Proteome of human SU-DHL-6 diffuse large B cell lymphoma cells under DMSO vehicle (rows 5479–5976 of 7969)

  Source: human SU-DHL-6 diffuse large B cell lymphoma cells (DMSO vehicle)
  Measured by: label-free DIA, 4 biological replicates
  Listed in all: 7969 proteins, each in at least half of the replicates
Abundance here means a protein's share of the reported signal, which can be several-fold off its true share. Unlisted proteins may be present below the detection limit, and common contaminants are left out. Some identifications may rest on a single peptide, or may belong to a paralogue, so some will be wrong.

Gene,Protein,Abundance (ppm)
TSC22D2,TSC22 domain family protein 2,6.4
ZCCHC9,Zinc finger CCHC domain-containing protein 9,6.4
PNPLA2,Patatin-like phospholipase domain-containing protein 2,6.4
STAMBPL1,AMSH-like protease,6.3
RUSF1,RUS family member 1,6.3
NKAP/NKAPL,NF-kappa-B-activating protein,6.3
RSPRY1,RING finger and SPRY domain-containing protein 1,6.3
KAT2A,Histone acetyltransferase KAT2A,6.3
IFIT2,Interferon-induced protein with tetratricopeptide repeats 2,6.3
RNPC3,RNA-binding region-containing protein 3,6.3
MOCS2,Molybdopterin synthase catalytic subunit,6.3
WDR59,GATOR2 complex protein WDR59,6.3
MANEA,"Glycoprotein endo-alpha-1,2-mannosidase",6.3
TATDN3,Deoxyribonuclease TATDN3,6.3
NAA16,"N-alpha-acetyltransferase 16, NatA auxiliary subunit",6.3
PPM1K,Protein phosphatase Mn(2+)-dependent 1K,6.3
CENPS,Centromere protein S,6.3
ORAI1,Calcium release-activated calcium channel protein 1,6.3
KCTD9,BTB/POZ domain-containing protein KCTD9,6.3
RCBTB2,RCC1 and BTB domain-containing protein 2,6.3
EEF1AKMT1,EEF1A lysine methyltransferase 1,6.3
ZNF318,Zinc finger protein 318,6.3
POT1,Protection of telomeres protein 1,6.3
EVI5L,EVI5-like protein,6.3
PTAR1,Protein prenyltransferase alpha subunit repeat-containing protein 1,6.3
STIM2,Stromal interaction molecule 2,6.3
RNF185,E3 ubiquitin-protein ligase RNF185,6.3
AP5Z1,AP-5 complex subunit zeta-1,6.2
ATR,Serine/threonine-protein kinase ATR,6.2
GPAT4,Glycerol-3-phosphate acyltransferase 4,6.2
STK11IP,Serine/threonine-protein kinase 11-interacting protein,6.2
TSR3,18S rRNA aminocarboxypropyltransferase,6.2
MAN1A2,"Mannosyl-oligosaccharide 1,2-alpha-mannosidase IB",6.2
E2F8,Transcription factor E2F8,6.2
ERO1B,ERO1-like protein beta,6.2
MELK,Maternal embryonic leucine zipper kinase,6.2
NFATC4,"Nuclear factor of activated T-cells, cytoplasmic 4",6.2
UFSP2,Ufm1-specific protease 2,6.2
BRCA2,Breast cancer type 2 susceptibility protein,6.2
KIF1B/KIF1C/KIF1A,Kinesin-like protein KIF1B,6.2
FOXP4,Forkhead box protein P4,6.2
MRE11,Double-strand break repair protein MRE11,6.2
IQGAP3,Ras GTPase-activating-like protein IQGAP3,6.2
GON7,EKC/KEOPS complex subunit GON7,6.2
TNRC6B,Trinucleotide repeat-containing gene 6B protein,6.2
SLC12A4,Solute carrier family 12 member 4,6.2
ECT2,Protein ECT2,6.2
FOXRED2,FAD-dependent oxidoreductase domain-containing protein 2,6.2
RFXAP,Regulatory factor X-associated protein,6.2
MTF1,Metal regulatory transcription factor 1,6.2
MTNAP1,Mitochondrial nucleoid-associated protein 1,6.2
ACTR6,Actin-related protein 6,6.2
AMMECR1L/AMMECR1,AMMECR1-like protein,6.2
DDHD2,Triacylglycerol hydrolase DDHD2,6.2
NMRAL1,NmrA-like family domain-containing protein 1,6.1
FCGR2A/FCGR2C,Low affinity immunoglobulin gamma Fc region receptor II-a,6.1
ACVR1B,Activin receptor type-1B,6.1
UXT,Protein UXT,6.1
PAAT,ATPase PAAT,6.1
LRRC20,Leucine-rich repeat-containing protein 20,6.1
RPS6KA4,Ribosomal protein S6 kinase alpha-4,6.1
GTF2A1,Transcription initiation factor IIA subunit 1,6.1
PRMT7,Protein arginine N-methyltransferase 7,6.1
CEP250,Centrosome-associated protein CEP250,6.1
MTERF4,"Transcription termination factor 4, mitochondrial",6.1
VARS2,"Valine--tRNA ligase, mitochondrial",6.1
STX18,Syntaxin-18,6.1
CST7,Cystatin-F,6.1
B4GALT5,"Beta-1,4-galactosyltransferase 5",6.1
SAC3D1,SAC3 domain-containing protein 1,6.1
MANBAL,Protein MANBAL,6.1
SENP1,Sentrin-specific protease 1,6.1
PPFIA3/PPFIA1/PPFIA4,Liprin-alpha-3,6.1
OXSM,"3-oxoacyl-[acyl-carrier-protein] synthase, mitochondrial",6.1
PRELID1,"PRELI domain-containing protein 1, mitochondrial",6.1
SLC25A44,Solute carrier family 25 member 44,6.1
CDC34,Ubiquitin-conjugating enzyme E2 R1,6.1
ATP23,Mitochondrial inner membrane protease ATP23 homolog,6.1
CEP95,Centrosomal protein of 95 kDa,6.1
TBC1D7,TBC1 domain family member 7,6.1
PRMT6,Protein arginine N-methyltransferase 6,6.1
MZT2B,Mitotic-spindle organizing protein 2B,6.1
TAF6L,TAF6-like RNA polymerase II p300/CBP-associated factor-associated factor 65 kDa subunit 6L,6.1
VPS13D,Intermembrane lipid transfer protein VPS13D,6
NDRG4,Protein NDRG4,6
RXRB,Retinoic acid receptor RXR-beta,6
SEC14L1,SEC14-like protein 1,6
AP4S1,AP-4 complex subunit sigma-1,6
SC5D,Lathosterol oxidase,6
B3GALT6,"Beta-1,3-galactosyltransferase 6",6
TYSND1,Peroxisomal leader peptide-processing protease,6
TRAPPC9,Trafficking protein particle complex subunit 9,6
BNIP2,BCL2/adenovirus E1B 19 kDa protein-interacting protein 2,6
ABHD6,Monoacylglycerol lipase ABHD6,6
ZNF217,Zinc finger protein 217,6
NPAT,Protein NPAT,6
IQCB1,IQ calmodulin-binding motif-containing protein 1,6
DPH1,2-(3-amino-3-carboxypropyl)histidine synthase subunit 1,6
RASA1,Ras GTPase-activating protein 1,6
TXNDC15,Thioredoxin domain-containing protein 15,6
CHST14,Carbohydrate sulfotransferase 14,6
TAF9B,Transcription initiation factor TFIID subunit 9B,6
RABAC1,Prenylated Rab acceptor protein 1,6
CHCHD7,Coiled-coil-helix-coiled-coil-helix domain-containing protein 7,6
ZFYVE27,Protrudin,6
TOMM40L,Mitochondrial import receptor subunit TOM40B,6
ZNF277,Zinc finger protein 277,6
EML3,Echinoderm microtubule-associated protein-like 3,6
HSF2,Heat shock factor protein 2,6
TBC1D17,TBC1 domain family member 17,5.9
CNOT4,CCR4-NOT transcription complex subunit 4,5.9
DDX59,Probable ATP-dependent RNA helicase DDX59,5.9
KCNJ2,Inward rectifier potassium channel 2,5.9
PIGW,Glucosaminyl-phosphatidylinositol-acyltransferase PIGW,5.9
UNC13B/UNC13C/UNC13A,Protein unc-13 homolog B,5.9
SLC35B1,Solute carrier family 35 member B1,5.9
ZNF526,Zinc finger protein 526,5.9
FLVCR1,Choline/ethanolamine transporter FLVCR1,5.9
GMEB2,Glucocorticoid modulatory element-binding protein 2,5.9
GMEB1,Glucocorticoid modulatory element-binding protein 1,5.9
EAF1,ELL-associated factor 1,5.9
LDLRAD3,Low-density lipoprotein receptor class A domain-containing protein 3,5.9
ITGA6,Integrin alpha-6,5.9
PARP4,Protein mono-ADP-ribosyltransferase PARP4,5.9
GOLGA5,Golgin subfamily A member 5,5.9
LMBRD1,Lysosomal cobalamin transport escort protein LMBD1,5.9
OFD1,Centriole and centriolar satellite protein OFD1,5.9
SYNJ1,Synaptojanin-1,5.9
RIGI,Antiviral innate immune response receptor RIG-I,5.9
HDAC4,Histone deacetylase 4,5.9
UBL7,Ubiquitin-like protein 7,5.9
ATM,Serine-protein kinase ATM,5.8
VAMP4,Vesicle-associated membrane protein 4,5.8
FGD6,"FYVE, RhoGEF and PH domain-containing protein 6",5.8
GET1,Guided entry of tail-anchored proteins factor 1,5.8
PIK3CG,"Phosphatidylinositol 4,5-bisphosphate 3-kinase catalytic subunit gamma isoform",5.8
ARL6IP6,ADP-ribosylation factor-like protein 6-interacting protein 6,5.8
PPP1R12C,Protein phosphatase 1 regulatory subunit 12C,5.8
IKBIP,Inhibitor of nuclear factor kappa-B kinase-interacting protein,5.8
ANAPC4,Anaphase-promoting complex subunit 4,5.8
WWOX,WW domain-containing oxidoreductase,5.8
USF1,Upstream stimulatory factor 1,5.8
ZFAND1,AN1-type zinc finger protein 1,5.8
LONP2,"Lon protease homolog 2, peroxisomal",5.8
ZNF808/ZNF611,Zinc finger protein 808,5.8
URI1,Unconventional prefoldin RPB5 interactor 1,5.8
YPEL5,Protein yippee-like 5,5.8
RELL1,RELT-like protein 1,5.8
RSRC2,Arginine/serine-rich coiled-coil protein 2,5.8
ZNF106,Zinc finger protein 106,5.8
CAMKK2,Calcium/calmodulin-dependent protein kinase kinase 2,5.8
MTG2,Mitochondrial ribosome-associated GTPase 2,5.8
RIPOR1,Rho family-interacting cell polarization regulator 1,5.8
ITPK1,Inositol-tetrakisphosphate 1-kinase,5.8
C2CD2L,Phospholipid transfer protein C2CD2L,5.7
SNAP47,Synaptosomal-associated protein 47,5.7
PEX12,Peroxisome assembly protein 12,5.7
TSEN54,tRNA-splicing endonuclease subunit Sen54,5.7
OXNAD1,Oxidoreductase NAD-binding domain-containing protein 1,5.7
ZFP1,Zinc finger protein 1 homolog,5.7
TSTD1,Thiosulfate:glutathione sulfurtransferase,5.7
SLC30A6,Zinc transporter 6,5.7
MEAK7,MTOR-associated protein MEAK7,5.7
GCC1,GRIP and coiled-coil domain-containing protein 1,5.7
NFAT5,Nuclear factor of activated T-cells 5,5.7
INO80C,INO80 complex subunit C,5.7
NBEAL2,Neurobeachin-like protein 2,5.7
USP33,Ubiquitin carboxyl-terminal hydrolase 33,5.7
SLC12A9,Solute carrier family 12 member 9,5.7
KIRREL2,Kin of IRRE-like protein 2,5.7
DEGS1,Sphingolipid delta(4)-desaturase DES1,5.7
GALK2,N-acetylgalactosamine kinase,5.7
LIPE,Hormone-sensitive lipase,5.7
SLC5A6,Sodium-dependent multivitamin transporter,5.7
TRUB2,"Pseudouridylate synthase TRUB2, mitochondrial",5.7
TDRD3,Tudor domain-containing protein 3,5.7
NDUFAB1,"Acyl carrier protein, mitochondrial",5.7
SAP30L,Histone deacetylase complex subunit SAP30L,5.7
TOP3B,DNA topoisomerase 3-beta-1,5.7
KMT2A,Histone-lysine N-methyltransferase 2A,5.7
PDZD8,PDZ domain-containing protein 8,5.7
MRPL35,Large ribosomal subunit protein bL35m,5.7
TANGO2,Transport and Golgi organization protein 2 homolog,5.7
EHBP1,EH domain-binding protein 1,5.7
SDHD,"Succinate dehydrogenase [ubiquinone] cytochrome b small subunit, mitochondrial",5.7
FGFR1/FGFR3/FGFR4,Fibroblast growth factor receptor 1,5.6
NAT14,Probable N-acetyltransferase 14,5.6
ALAD,Delta-aminolevulinic acid dehydratase,5.6
MAF1,Repressor of RNA polymerase III transcription MAF1 homolog,5.6
FBRSL1,Fibrosin-1-like protein,5.6
HOOK2,Protein Hook homolog 2,5.6
HUS1,Checkpoint protein HUS1,5.6
TPST2,Protein-tyrosine sulfotransferase 2,5.6
ELP5,Elongator complex protein 5,5.6
COA6,Cytochrome c oxidase assembly factor 6 homolog,5.6
WDR91,WD repeat-containing protein 91,5.6
SNX16,Sorting nexin-16,5.6
GDPGP1,GDP-D-glucose phosphorylase 1,5.6
CENPP,Centromere protein P,5.6
NR2C2,Nuclear receptor subfamily 2 group C member 2,5.6
ZNF184,Zinc finger protein 184,5.6
PBLD,Phenazine biosynthesis-like domain-containing protein,5.6
NEPRO,Nucleolus and neural progenitor protein,5.6
RC3H1/RC3H2,Roquin-1,5.6
AFG1L,AFG1-like ATPase,5.6
PHLDB2,Pleckstrin homology-like domain family B member 2,5.6
PTPMT1,Phosphatidylglycerophosphatase and protein-tyrosine phosphatase 1,5.6
LUM,Lumican,5.6
PDE4DIP,Myomegalin,5.5
COQ7,"NADPH-dependent 3-demethoxyubiquinone 3-hydroxylase, mitochondrial",5.5
CTDNEP1,CTD nuclear envelope phosphatase 1,5.5
CNOT6,CCR4-NOT transcription complex subunit 6,5.5
BAP1,Ubiquitin carboxyl-terminal hydrolase BAP1,5.5
YY2,Transcription factor YY2,5.5
ZFP36L2,mRNA decay activator protein ZFP36L2,5.5
ECSIT,"Evolutionarily conserved signaling intermediate in Toll pathway, mitochondrial",5.5
KDM4C,Lysine-specific demethylase 4C,5.5
ODR4,Protein odr-4 homolog,5.5
NLRX1,NLR family member X1,5.5
PPP1R11,E3 ubiquitin-protein ligase PPP1R11,5.5
RNF138,E3 ubiquitin-protein ligase RNF138,5.5
NABP2,SOSS complex subunit B1,5.5
RNF170,E3 ubiquitin-protein ligase RNF170,5.5
UBN2,Ubinuclein-2,5.5
PPFIBP2,Liprin-beta-2,5.5
ANKRD40,Ankyrin repeat domain-containing protein 40,5.5
KCTD17,BTB/POZ domain-containing protein KCTD17,5.5
LIPA,Lysosomal acid lipase/cholesteryl ester hydrolase,5.5
RABGAP1L,Rab GTPase-activating protein 1-like,5.4
FNBP1L,Formin-binding protein 1-like,5.4
FUCA1,Tissue alpha-L-fucosidase,5.4
ABCD4,Lysosomal cobalamin transporter ABCD4,5.4
IRAK1,Interleukin-1 receptor-associated kinase 1,5.4
PAK4,Serine/threonine-protein kinase PAK 4,5.4
VPS26C,Vacuolar protein sorting-associated protein 26C,5.4
COX17,Cytochrome c oxidase copper chaperone,5.4
TTN,Titin,5.4
NCOA6,Nuclear receptor coactivator 6,5.4
GCH1,GTP cyclohydrolase 1,5.4
PDCD7,Programmed cell death protein 7,5.4
USP32,Ubiquitin carboxyl-terminal hydrolase 32,5.4
FOXO6,Forkhead box protein O6,5.4
MEA1,Male-enhanced antigen 1,5.4
PLBD2,Putative phospholipase B-like 2,5.4
FBXO3,F-box only protein 3,5.4
COX18,"Cytochrome c oxidase assembly protein COX18, mitochondrial",5.3
TAF1,Transcription initiation factor TFIID subunit 1,5.3
TARBP2,RISC-loading complex subunit TARBP2,5.3
TMEM248,Transmembrane protein 248,5.3
RP9,Retinitis pigmentosa 9 protein,5.3
FOXO1/FOXO6,Forkhead box protein O1,5.3
ZCCHC7,Zinc finger CCHC domain-containing protein 7,5.3
DGCR2,Integral membrane protein DGCR2/IDD,5.3
DROSHA,Ribonuclease 3,5.3
HLA-DQA1,"HLA class II histocompatibility antigen, DQ alpha 1 chain",5.3
ZNF865,Zinc finger protein 865,5.3
RAI14,Ankycorbin,5.3
ARNT,Aryl hydrocarbon receptor nuclear translocator,5.3
CACHD1,VWFA and cache domain-containing protein 1,5.3
POC5,Centrosomal protein POC5,5.3
MYB,Transcriptional activator Myb,5.3
HERC1,Probable E3 ubiquitin-protein ligase HERC1,5.3
RECQL4,ATP-dependent DNA helicase Q4,5.3
TBPL1,TATA box-binding protein-like 1,5.3
PPP2R2D,Serine/threonine-protein phosphatase 2A 55 kDa regulatory subunit B delta isoform,5.3
OSGEPL1,"tRNA N6-adenosine threonylcarbamoyltransferase, mitochondrial",5.3
EPB41L5,Band 4.1-like protein 5,5.3
ZNF724,Zinc finger protein 724,5.3
MOCS3,Adenylyltransferase and sulfurtransferase MOCS3,5.3
CRIPT,Cysteine-rich PDZ-binding protein,5.3
KIF18B,Kinesin-like protein KIF18B,5.3
RAD54L,DNA repair and recombination protein RAD54-like,5.3
TIMP1,Metalloproteinase inhibitor 1,5.2
SLC15A4,Solute carrier family 15 member 4,5.2
FAM111B,Serine protease FAM111B,5.2
RASSF5,Ras association domain-containing protein 5,5.2
AKT1S1,Proline-rich AKT1 substrate 1,5.2
NUDT22,Uridine diphosphate glucose pyrophosphatase NUDT22,5.2
LYPLAL1,Lysophospholipase-like protein 1,5.2
KCTD15,BTB/POZ domain-containing protein KCTD15,5.2
PFDN6,Prefoldin subunit 6,5.2
MCEE,"Methylmalonyl-CoA epimerase, mitochondrial",5.2
SPHK2,Sphingosine kinase 2,5.2
ENTPD4,Ectonucleoside triphosphate diphosphohydrolase 4,5.2
ZFYVE1,Zinc finger FYVE domain-containing protein 1,5.2
GOSR2,Golgi SNAP receptor complex member 2,5.2
DTX2,Probable E3 ubiquitin-protein ligase DTX2,5.2
TP53INP1,Tumor protein p53-inducible nuclear protein 1,5.2
TMPPE,Transmembrane protein with metallophosphoesterase domain,5.2
RBFA,"Putative ribosome-binding factor A, mitochondrial",5.1
LTN1,E3 ubiquitin-protein ligase listerin,5.1
LZTS2,Leucine zipper putative tumor suppressor 2,5.1
B3GLCT,"Beta-1,3-glucosyltransferase",5.1
ARL5B,ADP-ribosylation factor-like protein 5B,5.1
HCFC2,Host cell factor 2,5.1
ZNF646,Zinc finger protein 646,5.1
MLX,Max-like protein X,5.1
NCOA2,Nuclear receptor coactivator 2,5.1
PPM1L,Protein phosphatase 1L,5.1
OVCA2,Esterase OVCA2,5.1
PIK3R2,Phosphatidylinositol 3-kinase regulatory subunit beta,5.1
ABCA1,Phospholipid-transporting ATPase ABCA1,5.1
FRA10AC1,Protein FRA10AC1,5.1
UBE2B,Ubiquitin-conjugating enzyme E2 B,5.1
MIB1,E3 ubiquitin-protein ligase MIB1,5.1
SIVA1,Apoptosis regulatory protein Siva,5.1
SMYD2,N-lysine methyltransferase SMYD2,5.1
ESAM,Endothelial cell-selective adhesion molecule,5.1
C16orf87,UPF0547 protein C16orf87,5.1
PMAIP1,Phorbol-12-myristate-13-acetate-induced protein 1,5.1
SDCCAG8,Serologically defined colon cancer antigen 8,5.1
GAB2,GRB2-associated-binding protein 2,5.1
ZNF468/ZNF28,Zinc finger protein 468,5.1
PUS10,tRNA pseudouridine synthase Pus10,5.1
PPP3CC,Serine/threonine-protein phosphatase 2B catalytic subunit gamma isoform,5.1
NME6,Nucleoside diphosphate kinase 6,5.1
HS6ST1,Heparan-sulfate 6-O-sulfotransferase 1,5.1
MITD1,MIT domain-containing protein 1,5.1
STIM1,Stromal interaction molecule 1,5.1
LRIF1,Ligand-dependent nuclear receptor-interacting factor 1,5
PRUNE2,Protein prune homolog 2,5
MSL3,MSL complex subunit 3,5
ITPRIPL1,"Inositol 1,4,5-trisphosphate receptor-interacting protein-like 1",5
CENPA,Histone H3-like centromeric protein A,5
BPHL,Serine hydrolase BPHL,5
CPD,Carboxypeptidase D,5
NFKBIL1,NF-kappa-B inhibitor-like protein 1,5
ERG,Transcriptional regulator ERG,5
APOBR,Apolipoprotein B receptor,5
ALG11,"GDP-Man:Man(3)GlcNAc(2)-PP-Dol alpha-1,2-mannosyltransferase",5
CSPP1,Centrosome and spindle pole-associated protein 1,5
ATG9A,Autophagy-related protein 9A,5
FRYL,Protein furry homolog-like,5
CABLES2,CDK5 and ABL1 enzyme substrate 2,5
GSKIP,GSK3B-interacting protein,5
LIN54,Protein lin-54 homolog,5
GGNBP2,Gametogenetin-binding protein 2,5
D2HGDH,"D-2-hydroxyglutarate dehydrogenase, mitochondrial",5
AP4B1,AP-4 complex subunit beta-1,5
SLC38A9,Neutral amino acid transporter 9,5
RARS2,"Probable arginine--tRNA ligase, mitochondrial",5
NEU1,Sialidase-1,5
NKIRAS2,NF-kappa-B inhibitor-interacting Ras-like protein 2,5
AGTPBP1,Cytosolic carboxypeptidase 1,5
PPP3R1,Calcineurin subunit B type 1,5
UBXN6,UBX domain-containing protein 6,5
NOTCH1,Neurogenic locus notch homolog protein 1,5
MGAT4B,"Alpha-1,3-mannosyl-glycoprotein 4-beta-N-acetylglucosaminyltransferase B",5
LRP1,Prolow-density lipoprotein receptor-related protein 1,5
SLMAP,Sarcolemmal membrane-associated protein,5
MAP2K6,Dual specificity mitogen-activated protein kinase kinase 6,4.9
SEC61G,Protein transport protein Sec61 subunit gamma,4.9
GJC1,Gap junction gamma-1 protein,4.9
ALG10/ALG10B,"Dol-P-Glc:Glc(2)Man(9)GlcNAc(2)-PP-Dol alpha-1,2-glucosyltransferase",4.9
TRMT61B,"tRNA (adenine(58)-N(1))-methyltransferase, mitochondrial",4.9
FGFR1OP2,FGFR1 oncogene partner 2,4.9
SENP5,Sentrin-specific protease 5,4.9
HROB,Homologous recombination OB-fold protein,4.9
CDT1,DNA replication factor Cdt1,4.9
ASB6,Ankyrin repeat and SOCS box protein 6,4.9
PNKP,Bifunctional polynucleotide phosphatase/kinase,4.9
YAF2,YY1-associated factor 2,4.9
RANGRF,Ran guanine nucleotide release factor,4.9
MPP7,MAGUK p55 subfamily member 7,4.9
RCAN3,Calcipressin-3,4.9
SPPL2B,Signal peptide peptidase-like 2B,4.9
CDC6,Cell division control protein 6 homolog,4.9
HPCAL1,Hippocalcin-like protein 1,4.9
CASTOR2,Cytosolic arginine sensor for mTORC1 subunit 2,4.9
MCM9,DNA helicase MCM9,4.9
DENND4A,C-myc promoter-binding protein,4.9
METTL17,"Ribosome assembly protein METTL17, mitochondrial",4.9
ZNF687,Zinc finger protein 687,4.9
CCDC138,Coiled-coil domain-containing protein 138,4.9
AFF4,AF4/FMR2 family member 4,4.9
HYCC2,Hyccin 2,4.9
WWC3,Protein WWC3,4.9
FAM120C,Constitutive coactivator of PPAR-gamma-like protein 2,4.9
FERRY3,Ferry endosomal RAB5 effector complex subunit 3,4.9
MTMR3,"Phosphatidylinositol-3,5-bisphosphate 3-phosphatase MTMR3",4.9
TWNK,Twinkle mtDNA helicase,4.8
WDSUB1,"WD repeat, SAM and U-box domain-containing protein 1",4.8
CTIF,CBP80/20-dependent translation initiation factor,4.8
WDR73,Integrator complex assembly factor WDR73,4.8
RNF14,E3 ubiquitin-protein ligase RNF14,4.8
ALKBH4,Alpha-ketoglutarate-dependent dioxygenase alkB homolog 4,4.8
CELSR2,Cadherin EGF LAG seven-pass G-type receptor 2,4.8
ZHX1,Zinc fingers and homeoboxes protein 1,4.8
KLHL6,Kelch-like protein 6,4.8
ISG20L2,Interferon-stimulated 20 kDa exonuclease-like 2,4.8
UPK3BL1/UPK3BL2,Uroplakin-3b-like protein 1,4.8
MED25,Mediator of RNA polymerase II transcription subunit 25,4.8
LRRC14,Leucine-rich repeat-containing protein 14,4.8
TCERG1L,Transcription elongation regulator 1-like protein,4.8
B4GALT7,"Beta-1,4-galactosyltransferase 7",4.8
ADAM22,Disintegrin and metalloproteinase domain-containing protein 22,4.8
SESTD1,SEC14 domain and spectrin repeat-containing protein 1,4.8
SUV39H1,Histone-lysine N-methyltransferase SUV39H1,4.8
JMJD7,Bifunctional peptidase and (3S)-lysyl hydroxylase JMJD7,4.8
CDC42BPA,Serine/threonine-protein kinase MRCK alpha,4.8
DCP2,m7GpppN-mRNA hydrolase,4.8
CCDC85B,Coiled-coil domain-containing protein 85B,4.8
ITFG1,T-cell immunomodulatory protein,4.8
LIMK1,LIM domain kinase 1,4.8
NAXD,ATP-dependent (S)-NAD(P)H-hydrate dehydratase,4.8
TUBB6,Tubulin beta-6 chain,4.7
IP6K1,Inositol hexakisphosphate kinase 1,4.7
SMG5,Nonsense-mediated mRNA decay factor SMG5,4.7
ATF6,Cyclic AMP-dependent transcription factor ATF-6 alpha,4.7
ERCC5,DNA excision repair protein ERCC-5,4.7
POFUT2,GDP-fucose protein O-fucosyltransferase 2,4.7
ZCCHC10,Zinc finger CCHC domain-containing protein 10,4.7
DAPK3,Death-associated protein kinase 3,4.7
SH3PXD2B,SH3 and PX domain-containing protein 2B,4.7
UBAP1,Ubiquitin-associated protein 1,4.7
AP3M2,AP-3 complex subunit mu-2,4.7
PUS3,tRNA pseudouridine(38/39) synthase,4.7
S100A16,Protein S100-A16,4.7
NR2C1,Nuclear receptor subfamily 2 group C member 1,4.7
ENDOG,"Endonuclease G, mitochondrial",4.7
ATG4C,Cysteine protease ATG4C,4.7
ITPKB,Inositol-trisphosphate 3-kinase B,4.7
TJP2,Tight junction protein 2,4.7
AMFR,E3 ubiquitin-protein ligase AMFR,4.7
TRAK2,Trafficking kinesin-binding protein 2,4.7
GBP7,Guanylate-binding protein 7,4.7
PDK3,"[Pyruvate dehydrogenase (acetyl-transferring)] kinase isozyme 3, mitochondrial",4.7
PLEKHG4B,Pleckstrin homology domain-containing family G member 4B,4.7
NOL12,Nucleolar protein 12,4.7
PRAMEF22/PRAMEF18/PRAMEF19,PRAME family member 22,4.7
SCAPER,S phase cyclin A-associated protein in the endoplasmic reticulum,4.7
FGD4,"FYVE, RhoGEF and PH domain-containing protein 4",4.7
CCNL2,Cyclin-L2,4.7
ATP6V1G2,V-type proton ATPase subunit G 2,4.7
C2orf76,UPF0538 protein C2orf76,4.6
RAB12,Ras-related protein Rab-12,4.6
PIBF1,Progesterone-induced-blocking factor 1,4.6
IGF1R,Insulin-like growth factor 1 receptor,4.6
HPS1,BLOC-3 complex member HPS1,4.6
PTK2,Focal adhesion kinase 1,4.6
RIC1,Guanine nucleotide exchange factor subunit RIC1,4.6
CCNY,Cyclin-Y,4.6
FSD1L,FSD1-like protein,4.6
LIX1L,LIX1-like protein,4.6
PHC1,Polyhomeotic-like protein 1,4.6
HOMER1/HOMER2,Homer protein homolog 1,4.6
PTCD2,"Pentatricopeptide repeat-containing protein 2, mitochondrial",4.6
AGO1,Protein argonaute-1,4.6
TSEN34,tRNA-splicing endonuclease subunit Sen34,4.6
B3GNT2,"N-acetyllactosaminide beta-1,3-N-acetylglucosaminyltransferase 2",4.6
SESN2,Sestrin-2,4.6
MT-ND2,NADH-ubiquinone oxidoreductase chain 2,4.6
CRCP,DNA-directed RNA polymerase III subunit RPC9,4.6
CRAT,Carnitine O-acetyltransferase,4.6
GRB10,Growth factor receptor-bound protein 10,4.6
ZFC3H1,Zinc finger C3H1 domain-containing protein,4.6
USP1,Ubiquitin carboxyl-terminal hydrolase 1,4.6
SUSD6,Sushi domain-containing protein 6,4.6
SOCS2,Suppressor of cytokine signaling 2,4.6
DENND4C,DENN domain-containing protein 4C,4.6
SMDT1,"Essential MCU regulator, mitochondrial",4.6
OTUD5,OTU domain-containing protein 5,4.6
TANGO6,Transport and Golgi organization protein 6 homolog,4.6
CCDC97,Coiled-coil domain-containing protein 97,4.5
ARRDC1,Arrestin domain-containing protein 1,4.5
ITPR1,"Inositol 1,4,5-trisphosphate-gated calcium channel ITPR1",4.5
PTDSS2,Phosphatidylserine synthase 2,4.5
C19orf47,Uncharacterized protein C19orf47,4.5
PNPLA8,Calcium-independent phospholipase A2-gamma,4.5
MAD2L1BP,MAD2L1-binding protein,4.5
THBS1,Thrombospondin-1,4.5
GNPTAB,N-acetylglucosamine-1-phosphotransferase subunits alpha/beta,4.5
RPUSD1,RNA pseudouridylate synthase domain-containing protein 1,4.5
EMC6,ER membrane protein complex subunit 6,4.5
DNAJC30,"DnaJ homolog subfamily C member 30, mitochondrial",4.5
DDX60,Probable ATP-dependent RNA helicase DDX60,4.5
METTL21A,Protein N-lysine methyltransferase METTL21A,4.5
FIRRM,FIGNL1-interacting regulator of recombination and mitosis,4.5
ARHGAP19,Rho GTPase-activating protein 19,4.5
RNASET2,Ribonuclease T2,4.5
FBXL3,F-box/LRR-repeat protein 3,4.5
VCPKMT,Protein N-lysine methyltransferase METTL21D,4.5
AHDC1,Transcription factor Gibbin,4.5
PCNX3,Pecanex-like protein 3,4.5
MAN1A1,"Mannosyl-oligosaccharide 1,2-alpha-mannosidase IA",4.5
FAM3A,Protein FAM3A,4.5
HSD17B11,Estradiol 17-beta-dehydrogenase 11,4.5
SPG11,Spatacsin,4.5
SYNE1,Nesprin-1,4.5
PTOV1,Prostate tumor-overexpressed gene 1 protein,4.5
CEBPZOS,Protein CEBPZOS,4.5
PRKAB1,5'-AMP-activated protein kinase subunit beta-1,4.5
NSUN7,Putative methyltransferase NSUN7,4.5
PJA1,E3 ubiquitin-protein ligase Praja-1,4.4
CIAO3,Cytosolic iron-sulfur assembly component 3,4.4
CLEC16A,Protein CLEC16A,4.4
BIRC5,Baculoviral IAP repeat-containing protein 5,4.4
RRAGD,Ras-related GTP-binding protein D,4.4